## PE 18:1_24:5

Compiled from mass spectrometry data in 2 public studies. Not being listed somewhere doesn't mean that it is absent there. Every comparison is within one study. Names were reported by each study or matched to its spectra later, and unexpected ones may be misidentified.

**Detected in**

* testis (Mus musculus)  1 study
* liver (Mus musculus)  1 study

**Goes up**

* Fads2 knockout vs wild type [testis of 8-10 week old male C57BL/6J mice]: 1.8× (n=3)